## Helicobacter pylori Carbamoyl phosphate synthase large chain (carB) [Q9ZKT2]

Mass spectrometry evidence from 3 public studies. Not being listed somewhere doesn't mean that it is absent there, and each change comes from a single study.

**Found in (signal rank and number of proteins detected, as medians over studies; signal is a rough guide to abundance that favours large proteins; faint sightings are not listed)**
cultured cells — no. 490 of 1100 (3 studies, 200 to 550)

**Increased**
trypsin shaving vs no trypsin, 10 min, unfixed cells, in shaving supernatant of live Helicobacter pylori strain J99 cells: 2.6× (n=4)
trypsin shaving vs no trypsin, 20 min, unfixed cells, in shaving supernatant of live Helicobacter pylori strain J99 cells: 3.1× (n=4)
trypsin shaving vs no trypsin, 30 min, unfixed cells, in shaving supernatant of live Helicobacter pylori strain J99 cells: 2.9× (n=4)